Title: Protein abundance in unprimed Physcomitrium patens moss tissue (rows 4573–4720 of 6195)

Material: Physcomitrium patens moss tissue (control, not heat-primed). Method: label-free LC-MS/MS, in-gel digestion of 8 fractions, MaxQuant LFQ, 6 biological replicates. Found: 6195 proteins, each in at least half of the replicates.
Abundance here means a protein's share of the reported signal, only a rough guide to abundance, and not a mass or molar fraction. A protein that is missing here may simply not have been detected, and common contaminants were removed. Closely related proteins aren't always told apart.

rank	gene	protein_name	organism	abundance (ppm)
4573	PHYPADRAFT_45185	Predicted protein	Physcomitrella patens	2.7
4574	PHYPADRAFT_161377	Predicted protein	Physcomitrella patens	2.7
4575	PHYPADRAFT_70934	Uncharacterized protein	Physcomitrella patens	2.7
4576	PHYPADRAFT_105274	Cullin family profile domain-containing protein	Physcomitrium patens	2.7
4577	SGS1501	Suppressor of silencing	Physcomitrium patens	2.7
4578	PHYPADRAFT_109809	Major facilitator superfamily (MFS) profile domain-containing protein	Physcomitrium patens	2.7
4579	PHYPADRAFT_47148	Predicted protein	Physcomitrella patens	2.7
4580	PHYPADRAFT_141150	Predicted protein	Physcomitrella patens	2.7
4581	PHYPADRAFT_160670	FAD-binding domain-containing protein	Physcomitrium patens	2.7
4582	PHYPADRAFT_11530	Predicted protein	Physcomitrella patens	2.7
4583	PHYPADRAFT_128659	Predicted protein	Physcomitrella patens	2.7
4584	PHYPADRAFT_140736	Predicted protein	Physcomitrella patens	2.7
4585	PHYPADRAFT_178946	Core domain-containing protein	Physcomitrium patens	2.7
4586	PHYPADRAFT_165653	Predicted protein	Physcomitrella patens	2.7
4587	HDA1511	Class II RPD3 type histone deacetylase protein	Physcomitrella patens	2.7
4588	PHYPADRAFT_20805	Predicted protein	Physcomitrella patens	2.7
4589	PHYPADRAFT_136021	Predicted protein	Physcomitrella patens	2.7
4590	PHYPADRAFT_160149	Uridine kinase	Physcomitrium patens	2.7
4591	PHYPADRAFT_17883	Predicted protein	Physcomitrella patens	2.7
4592	PHYPADRAFT_182528	Predicted protein	Physcomitrella patens	2.7
4593	PHYPADRAFT_98884	Predicted protein	Physcomitrella patens	2.7
4594	PHYPADRAFT_152982	Predicted protein	Physcomitrella patens	2.7
4595	PHYPADRAFT_173228	Predicted protein	Physcomitrella patens	2.7
4596	PHYPADRAFT_180888	Predicted protein	Physcomitrella patens	2.7
4597	PHYPADRAFT_76576	Uncharacterized protein	Physcomitrella patens	2.7
4598	PHYPADRAFT_161768	Predicted protein	Physcomitrella patens	2.7
4599	PHYPADRAFT_201182	Predicted protein	Physcomitrium patens	2.7
4600	HDA1509	Class II RPD3 type histone deacetylase protein	Physcomitrella patens	2.7
4601	PHYPADRAFT_193995	Predicted protein	Physcomitrella patens	2.6
4602	PHYPADRAFT_155580	Predicted protein	Physcomitrella patens	2.6
4603	PHYPADRAFT_154861	Vacuolar import/degradation Vid27 C-terminal domain-containing protein	Physcomitrium patens	2.6
4604	PHYPADRAFT_213820	Predicted protein	Physcomitrella patens	2.6
4605	PHYPADRAFT_234022	Mitochondrial carrier protein	Physcomitrium patens	2.6
4606	PHYPADRAFT_172635	Predicted protein	Physcomitrella patens	2.6
4607	PHYPADRAFT_211123	Predicted protein	Physcomitrella patens	2.6
4608	PHYPADRAFT_57317	Predicted protein	Physcomitrella patens	2.6
4609	PHYPADRAFT_130692	Predicted protein	Physcomitrella patens	2.6
4610	PHYPADRAFT_153817	Predicted protein	Physcomitrella patens	2.6
4611	PHYPADRAFT_175763	Predicted protein	Physcomitrella patens	2.6
4612	PHYPADRAFT_1582	Predicted protein	Physcomitrella patens	2.6
4613	KATNA1	Katanin p60 ATPase-containing subunit A1	Physcomitrella patens	2.6
4614	PHYPADRAFT_162323	DUF3598 domain-containing protein	Physcomitrium patens	2.6
4615	PHYPADRAFT_121649	Predicted protein	Physcomitrella patens	2.6
4616	PHYPADRAFT_119075	Predicted protein	Physcomitrella patens	2.6
4617	PHYPADRAFT_173749	Predicted protein	Physcomitrium patens	2.6
4618	PHYPADRAFT_7020	Predicted protein	Physcomitrella patens	2.6
4619	PHYPADRAFT_121779	Annexin	Physcomitrium patens	2.6
4620	PHYPADRAFT_117081	Predicted protein	Physcomitrella patens	2.6
4621	ppabci2	ATP-binding cassette transporter, subfamily I, member 2, ABC component protein PpABCI2	Physcomitrella patens	2.6
4622	PHYPADRAFT_53898	Predicted protein	Physcomitrella patens	2.6
4623	PHYPADRAFT_40312	Predicted protein	Physcomitrella patens	2.6
4624	PHYPADRAFT_199578	Predicted protein	Physcomitrella patens	2.6
4625	PHYPADRAFT_194636	Predicted protein	Physcomitrella patens	2.6
4626	PHYPADRAFT_25352	Predicted protein	Physcomitrella patens	2.6
4627	PHYPADRAFT_168988	Folylpolyglutamate synthase	Physcomitrium patens	2.5
4628	PHYPADRAFT_200419	Predicted protein	Physcomitrella patens	2.5
4629	PHYPADRAFT_116130	Predicted protein	Physcomitrella patens	2.5
4630	PHYPADRAFT_92361	Predicted protein	Physcomitrella patens	2.5
4631	PHYPADRAFT_181327	Predicted protein	Physcomitrella patens	2.5
4632	PHYPADRAFT_108075	Fatty acid hydroxylase domain-containing protein	Physcomitrium patens	2.5
4633	PHYPADRAFT_115941	Predicted protein	Physcomitrella patens	2.5
4634	PHYPADRAFT_145746	Glucose-6-phosphate isomerase	Physcomitrium patens	2.5
4635	PHYPADRAFT_115448	Predicted protein	Physcomitrella patens	2.5
4636	PHYPADRAFT_172536	Predicted protein	Physcomitrella patens	2.5
4637	PHYPADRAFT_64865	ATP phosphoribosyltransferase	Physcomitrium patens	2.5
4638	PHYPADRAFT_130818	Deoxyhypusine synthase	Physcomitrium patens	2.5
4639	PHYPADRAFT_89162	Predicted protein	Physcomitrella patens	2.5
4640	PHYPADRAFT_144482	Predicted protein	Physcomitrella patens	2.5
4641	PHYPADRAFT_164982	Predicted protein	Physcomitrella patens	2.5
4642	PHYPADRAFT_142892	Predicted protein	Physcomitrella patens	2.5
4643	PHYPADRAFT_192077	non-specific serine/threonine protein kinase	Physcomitrium patens	2.5
4644	PHYPADRAFT_199100	Gag1-like clamp domain-containing protein	Physcomitrium patens	2.5
4645	PHYPADRAFT_233549	SAP domain-containing protein	Physcomitrium patens	2.5
4646	PHYPADRAFT_172177	Uncharacterized protein	Physcomitrium patens	2.5
4647	PHYPADRAFT_167151	Predicted protein	Physcomitrella patens	2.5
4648	PHYPADRAFT_181545	Secretory carrier-associated membrane protein	Physcomitrium patens	2.5
4649	PHYPADRAFT_137677	Glycerol-3-phosphate dehydrogenase	Physcomitrella patens	2.5
4650	PHYPADRAFT_115997	Predicted protein	Physcomitrella patens	2.5
4651	PHYPADRAFT_207105	Pectate lyase	Physcomitrium patens	2.5
4652	PHYPADRAFT_24473	Predicted protein	Physcomitrella patens	2.5
4653	PHYPADRAFT_176453	DnaJ-like protein	Physcomitrium patens	2.5
4654	PHYPADRAFT_149264	Predicted protein	Physcomitrella patens	2.5
4655	PHYPADRAFT_161045	Lon protease homolog 2, peroxisomal	Physcomitrella patens	2.5
4656	DXS1	1-deoxyxylulose 5-phosphate synthase	Physcomitrium patens	2.5
4657	PHYPADRAFT_121883	Predicted protein	Physcomitrella patens	2.5
4658	PHYPADRAFT_110480	Translocation protein SEC62	Physcomitrium patens	2.5
4659	PHYPADRAFT_61651	Predicted protein	Physcomitrella patens	2.4
4660	PHYPADRAFT_226494	peptidylprolyl isomerase	Physcomitrium patens	2.4
4661	PHYPADRAFT_231469	Acyltransferase	Physcomitrium patens	2.4
4662	PHYPADRAFT_140834	Predicted protein	Physcomitrella patens	2.4
4663	PHYPADRAFT_117432	Predicted protein	Physcomitrella patens	2.4
4664	PHYPADRAFT_2950	Predicted protein	Physcomitrella patens	2.4
4665	PHYPADRAFT_147638	Predicted protein	Physcomitrella patens	2.4
4666	PHYPADRAFT_179471	Amine oxidase	Physcomitrella patens	2.4
4667	PHYPADRAFT_169094	Uncharacterized protein	Physcomitrium patens	2.4
4668	PHYPADRAFT_190912	TOG domain-containing protein	Physcomitrium patens	2.4
4669	ARP1506	Actin related protein Arp3 subunit	Physcomitrium patens	2.4
4670	PHYPADRAFT_139297	Predicted protein	Physcomitrella patens	2.4
4671	ppabcc4	ATP-binding cassette transporter, subfamily C, member 4, group MRP protein PpABCC4	Physcomitrella patens	2.4
4672	PHYPADRAFT_233825	Brix domain-containing protein	Physcomitrium patens	2.4
4673	PHYPADRAFT_155740	Predicted protein	Physcomitrella patens	2.4
4674	RHEL1501	RNA helicase	Physcomitrella patens	2.4
4675	PHYPADRAFT_49413	Predicted protein	Physcomitrella patens	2.4
4676	PHYPADRAFT_160523	Glutathione S-transferase kappa	Physcomitrium patens	2.4
4677	CERK1	Chitin elicitor receptor kinase 1	Physcomitrium patens	2.4
4678	PHYPADRAFT_166811	Predicted protein	Physcomitrella patens	2.4
4679	PHYPADRAFT_217825	Predicted protein	Physcomitrella patens	2.4
4680	PHYPADRAFT_120477	Predicted protein	Physcomitrella patens	2.4
4681	PHYPADRAFT_137658	Predicted protein	Physcomitrella patens	2.4
4682	PHYPADRAFT_122592	Serine aminopeptidase S33 domain-containing protein	Physcomitrium patens	2.4
4683	PHYPADRAFT_191263	J domain-containing protein	Physcomitrium patens	2.4
4684	PHYPADRAFT_228352	Predicted protein	Physcomitrella patens	2.4
4685	PHYPADRAFT_81365	P-type Cu(+) transporter	Physcomitrium patens	2.4
4686	PHYPADRAFT_162258	Predicted protein	Physcomitrella patens	2.4
4687	PHYPADRAFT_42908	Predicted protein	Physcomitrella patens	2.4
4688	PHYPADRAFT_158531	Protein YIPF	Physcomitrium patens	2.4
4689	PHYPADRAFT_162639	Uncharacterized protein	Physcomitrium patens	2.4
4690	PHYPADRAFT_161419	Predicted protein	Physcomitrella patens	2.4
4691	PHYPADRAFT_8396	Predicted protein	Physcomitrella patens	2.4
4692	PHYPADRAFT_169305	Predicted protein	Physcomitrella patens	2.4
4693	PHYPADRAFT_223885	Predicted protein	Physcomitrella patens	2.4
4694	PHYPADRAFT_225196	Sugar phosphate transporter domain-containing protein	Physcomitrium patens	2.4
4695	PHYPADRAFT_233820	Predicted protein	Physcomitrella patens	2.4
4696	PHYPADRAFT_161160	Uncharacterized protein	Physcomitrella patens	2.4
4697	PHYPADRAFT_124204	Predicted protein	Physcomitrella patens	2.4
4698	PHYPADRAFT_138652	Predicted protein	Physcomitrella patens	2.4
4699	SRT1505	NAD-dependent protein deacylase	Physcomitrium patens	2.4
4700	PHYPADRAFT_58373	Predicted protein	Physcomitrella patens	2.4
4701	PHYPADRAFT_65875	Predicted protein	Physcomitrella patens	2.4
4702	PHYPADRAFT_171388	Uncharacterized protein	Physcomitrium patens	2.4
4703	PHYPADRAFT_107769	Predicted protein	Physcomitrella patens	2.4
4704	PHYPADRAFT_46628	Predicted protein	Physcomitrella patens	2.3
4705	PHYPADRAFT_121137	Predicted protein	Physcomitrella patens	2.3
4706	PHYPADRAFT_132890	Diacylglycerol kinase	Physcomitrella patens	2.3
4707	PHYPADRAFT_118689	Predicted protein	Physcomitrella patens	2.3
4708	PHYPADRAFT_42040	Predicted protein	Physcomitrella patens	2.3
4709	PHYPADRAFT_68068	Predicted protein	Physcomitrella patens	2.3
4710	PHYPADRAFT_147261	Predicted protein	Physcomitrella patens	2.3
4711	PHYPADRAFT_173107	Histone deacetylation protein Rxt3	Physcomitrium patens	2.3
4712	SYP2B1	Qa-SNARE, SYP2/Pep12p/Syntaxin 7-type	Physcomitrium patens	2.3
4713	PpAGO1b	Argonaute family member	Physcomitrella patens	2.3
4714	PHYPADRAFT_200827	Predicted protein	Physcomitrella patens	2.3
4715	PHYPADRAFT_135783	Predicted protein	Physcomitrella patens	2.3
4716	PHYPADRAFT_176440	Laccase	Physcomitrium patens	2.3
4717	PHYPADRAFT_140454	Predicted protein	Physcomitrella patens	2.3
4718	PHYPADRAFT_17785	Predicted protein	Physcomitrella patens	2.3
4719	PHYPADRAFT_123168	Predicted protein	Physcomitrella patens	2.3
4720	PHYPADRAFT_200945	Cytidine deaminase	Physcomitrium patens	2.3